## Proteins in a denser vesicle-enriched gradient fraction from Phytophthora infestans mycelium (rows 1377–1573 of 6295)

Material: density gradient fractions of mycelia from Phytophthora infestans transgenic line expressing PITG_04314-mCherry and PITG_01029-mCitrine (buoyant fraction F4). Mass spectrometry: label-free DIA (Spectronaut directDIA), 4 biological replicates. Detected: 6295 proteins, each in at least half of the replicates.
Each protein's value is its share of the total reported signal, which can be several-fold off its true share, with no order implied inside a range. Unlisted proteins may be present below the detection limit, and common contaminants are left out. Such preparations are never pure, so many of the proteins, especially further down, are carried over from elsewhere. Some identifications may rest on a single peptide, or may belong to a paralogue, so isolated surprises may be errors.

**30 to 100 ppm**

| gene | protein name |
| --- | --- |
| PITG_00110 | cytochrome c1 heme lyase, putative |
| PITG_00148 | programmed cell death 6-interacting protein, putative |
| PITG_00189 | conserved hypothetical protein |
| PITG_00262 | nuclear pore complex protein Nup93-like protein |
| PITG_00279 | ubiquitin carboxyl-terminal hydrolase, putative |
| PITG_00597 | conserved hypothetical protein |
| PITG_00633 | proteasome subunit alpha type-7, threonine protease family T01A, putative |
| PITG_00662 | conserved hypothetical protein |
| PITG_00665 | conserved hypothetical protein |
| PITG_00703 | 2,4-dienoyl-CoA reductase |
| PITG_00748 | conserved hypothetical protein |
| PITG_00756 | carboxypeptidase, putative |
| PITG_01036 | phenylalanyl-tRNA synthetase alpha chain |
| PITG_01045 | tRNA pseudouridine synthase D (TruD), putative |
| PITG_01283 | glycoside hydrolase, putative |
| PITG_01408 | D-isomer specific 2-hydroxyacid dehydrogenase, putative |
| PITG_01429 | serine protease family S33, putative |
| PITG_01528 | cell division cycle 5-related protein, putative |
| PITG_01616 | metalloprotease family M01, putative |
| PITG_01703 | ADP-ribosylation factor GTPase-activating protein, putative |
| PITG_01818 | homeodomain transcription factor, putative |
| PITG_01957 | serine/threonine-protein phosphatase 2B catalytic subunit, putative |
| PITG_02182 | homoserine dehydrogenase, putative |
| PITG_02205 | conserved hypothetical protein |
| PITG_02348 | conserved hypothetical protein |
| PITG_02506 | conserved hypothetical protein |
| PITG_02560 | tRNA (cytosine-5-)-methyltransferase NSUN2-like protein |
| PITG_02597 | DnaJ subfamily B protein |
| PITG_02621 | CTP synthase, putative |
| PITG_02658 | conserved hypothetical protein |
| PITG_02673 | conserved hypothetical protein |
| PITG_02711 | oligopeptidase A, putative |
| PITG_02808 | U3 small nucleolar RNA-associated protein, putative |
| PITG_02821 | vacuolar-processing enzyme, putative |
| PITG_02858 | L-allo-threonine aldolase |
| PITG_02975 | conserved hypothetical protein |
| PITG_02992 | tyrosyl-tRNA synthetase, putative |
| PITG_02998 | S-adenosyl-L-methionine-dependent methyltransferase, putative |
| PITG_03113 | conserved hypothetical protein |
| PITG_03144 | conserved hypothetical protein |
| PITG_03146 | conserved hypothetical protein |
| PITG_03168 | hypothetical protein |
| PITG_03220 | proteasome subunit beta type-7, putative |
| PITG_03301 | DEAD/DEAH box RNA helicase, putative |
| PITG_03492 | exportin-2-like protein |
| PITG_03570 | conserved hypothetical protein |
| PITG_03633 | tRNA wybutosine-synthesizing protein, putative |
| PITG_03642 | conserved hypothetical protein |
| PITG_03828 | conserved hypothetical protein |
| PITG_04270 | sulfatase-like protein |
| PITG_04376 | conserved hypothetical protein |
| PITG_04384 | ribosome biogenesis regulatory protein |
| PITG_04427 | conserved hypothetical protein |
| PITG_04435 | Crinkler (CRN) family protein |
| PITG_04468 | Mitochondrial Carrier (MC) Family |
| PITG_04529 | formin-homology 2 domain-containing protein |
| PITG_04553 | conserved hypothetical protein |
| PITG_04568 | protein kinase |
| PITG_04747 | conserved hypothetical protein |
| PITG_04838 | cytosol aminopeptidase, putative |
| PITG_05234 | conserved hypothetical protein |
| PITG_05303 | conserved hypothetical protein |
| PITG_05363 | dihydrodipicolinate synthase, putative |
| PITG_05429 | conserved hypothetical protein |
| PITG_05496 | augmenter of liver regeneration |
| PITG_05516 | glutathione S-transferase omega-like protein |
| PITG_05539 | carbon-nitrogen hydrolase, putative |
| PITG_05591 | conserved hypothetical protein |
| PITG_05637 | S-adenosylmethionine mitochondrial carrier protein, putative |
| PITG_05690 | ubiquitin activating enzyme, E1 family, putative |
| PITG_05759 | conserved hypothetical protein |
| PITG_06114 | conserved hypothetical protein |
| PITG_06220 | conserved hypothetical protein |
| PITG_06242 | conserved hypothetical protein |
| PITG_06428 | callose synthase, putative |
| PITG_06449 | pyruvate carboxylase, putative |
| PITG_06673 | Major Facilitator Superfamily (MFS) |
| PITG_06698 | ATP-binding Cassette (ABC) Superfamily |
| PITG_06821 | eukaryotic initiation factor 4E, putative |
| PITG_06869 | conserved hypothetical protein |
| PITG_06907 | regulator of chromosome condensation (RCC1)-like protein |
| PITG_06948 | ubiquitin-conjugating enzyme E2, putative |
| PITG_07029 | palmitoyl-protein thioesterase 1, putative |
| PITG_07051 | Poly(A)-specific ribonuclease PARN-like protein |
| PITG_07284 | SEC14 cytosolic factor, putative |
| PITG_07384 | isoamyl acetate-hydrolyzing esterase 1 |
| PITG_07644 | replication factor C subunit 1 |
| PITG_07795 | myosin-like protein |
| PITG_08011 | pre-mRNA-splicing factor RSE1 |
| PITG_08026 | DEAD/DEAH box RNA helicase, putative |
| PITG_08131 | oxidoreductase htatip2-like protein |
| PITG_08138 | conserved hypothetical protein |
| PITG_08172 | conserved hypothetical protein |
| PITG_08196 | conserved hypothetical protein |
| PITG_08383 | DNA-directed RNA polymerase III largest subunit |
| PITG_08548 | conserved hypothetical protein |
| PITG_08676 | 26S proteasome non-ATPase regulatory subunit 14, putative |
| PITG_08681 | elongation factor G, mitochondrial precursor |
| PITG_08708 | conserved hypothetical protein |
| PITG_08749 | conserved hypothetical protein |
| PITG_08780 | Sulfate Permease (SulP) Family |
| PITG_08980 | conserved hypothetical protein |
| PITG_09005 | conserved hypothetical protein |
| PITG_09193 | aquaporin, putative |
| PITG_09242 | conserved hypothetical protein |
| PITG_09506 | 30S ribosomal protein S5, putative |
| PITG_09525 | ribosomal protein L23, putative |
| PITG_09549 | hypothetical protein |
| PITG_09582 | ATP phosphoribosyltransferase |
| PITG_09600 | conserved hypothetical protein |
| PITG_09951 | dicer-like, putative |
| PITG_10020 | glucosidase 2 subunit beta-like protein |
| PITG_10117 | ATP-binding Cassette (ABC) superfamily |
| PITG_10152 | calcium-binding atopy-related autoantigen-like protein |
| PITG_10317 | endothelin-converting enzyme, metalloprotease family M13, putative |
| PITG_10449 | ATP-binding Cassette (ABC) Superfamily |
| PITG_10590 | kynurenine-oxoglutarate transaminase, putative |
| PITG_10939 | conserved hypothetical protein |
| PITG_10993 | CASP-like protein |
| PITG_11075 | conserved hypothetical protein |
| PITG_11350 | PexRD2 family secreted RxLR effector peptide, putative |
| PITG_11625 | conserved hypothetical protein |
| PITG_11650 | conserved hypothetical protein |
| PITG_11895 | conserved hypothetical protein |
| PITG_11996 | conserved hypothetical protein |
| PITG_12001 | conserved hypothetical protein |
| PITG_12174 | conserved hypothetical protein |
| PITG_12181 | GPI transamidase component, putative |
| PITG_12514 | bifunctional aspartokinase/homoserine dehydrogenase, putative |
| PITG_12524 | elongation factor 3, putative |
| PITG_12811 | conserved hypothetical protein |
| PITG_12904 | conserved hypothetical protein |
| PITG_13168 | conserved hypothetical protein |
| PITG_13271 | conserved hypothetical protein |
| PITG_13275 | conserved hypothetical protein |
| PITG_13434 | sel-1 family protein |
| PITG_13596 | biotin synthase |
| PITG_13775 | phosphatidylinositol kinase (PIK-J) |
| PITG_14141 | 1,3-beta-glucanosyltransferase, putative |
| PITG_14180 | glutamine synthetase |
| PITG_14260 | FACT complex subunit SSRP1, putative |
| PITG_14598 | prolyl endopeptidase, putative |
| PITG_14613 | conserved hypothetical protein |
| PITG_14833 | conserved hypothetical protein |
| PITG_14852 | lipoic acid synthetase, mitochondrial precursor |
| PITG_14887 | conserved hypothetical protein |
| PITG_15078 | actin-like protein |
| PITG_15248 | catalase |
| PITG_15381 | conserved hypothetical protein |
| PITG_15388 | phenol acid carboxylase, putative |
| PITG_15615 | short/branched chain specific acyl-CoA dehydrogenase, putative |
| PITG_16015 | ribonuclease, putative |
| PITG_16052 | animal inward rectifier K channel (IRK-C) family protein |
| PITG_16054 | 60S ribosomal export protein nmd3, putative |
| PITG_16073 | alcohol dehydrogenase, putative |
| PITG_16183 | adhesin-like protein |
| PITG_16233 | secreted RxLR effector peptide protein, putative |
| PITG_16359 | UTP-glucose-1-phosphate uridylyltransferase |
| PITG_16478 | acyl-CoA dehydrogenase, putative |
| PITG_16546 | conserved hypothetical protein |
| PITG_16659 | DNA-directed RNA polymerase I and III subunit RPAC1, putative |
| PITG_16813 | Rio kinase |
| PITG_16864 | conserved hypothetical protein |
| PITG_16926 | conserved hypothetical protein |
| PITG_17013 | conserved hypothetical protein |
| PITG_17326 | conserved hypothetical protein |
| PITG_17394 | developmentally-regulated GTP-binding protein 1 |
| PITG_17479 | conserved hypothetical protein |
| PITG_17522 | crinkler (CRN) family protein, putative |
| PITG_17730 | conserved hypothetical protein |
| PITG_17814 | conserved hypothetical protein |
| PITG_17908 | urease accessory protein ureG, putative |
| PITG_17952 | Major Facilitator Superfamily (MFS) |
| PITG_18005 | conserved hypothetical protein |
| PITG_18091 | structural maintenance of chromosomes protein, putative |
| PITG_18106 | vacuolar protein sorting-associated protein, putative |
| PITG_18185 | phospholipase D, Pi-sPLD-like-1 |
| PITG_18317 | phospholipid hydroperoxide glutathione peroxidase, putative |
| PITG_18951 | carbohydrate-binding protein, putative |
| PITG_19604 | elicitin-like protein |
| PITG_19665 | conserved hypothetical protein |
| PITG_19730 | 2-acylglycerol O-acyltransferase, putative |
| PITG_19855 | hypothetical protein |
| PITG_20192 | ORM1-like protein |
| PITG_20201 | divalent anion:Na symporter (DASS) family protein |
| PITG_20319 | glycoside hydrolase, putative |
| PITG_20378 | conserved hypothetical protein |
| PITG_20463 | vacuolar protein sorting-associated protein 33A, putative |
| PITG_20465 | fructokinase, putative |
| PITG_20527 | DNA polymerase delta catalytic subunit |
| PITG_20798 | ribosomal protein S17, putative |
| PITG_21410 | elicitin-like protein INF4 |
| PITG_21720 | conserved hypothetical protein |
| PITG_22719 | phosphatidylinositol kinase (PIK-G2) |
| PITG_22743 | dihydrolipoyllysine-residue succinyltransferase component of 2-oxoglutarate dehydrogenase complex, putative |
| PITG_22839 | nuclear mitotic apparatus protein, putative |
| PITG_22858 | conserved hypothetical protein |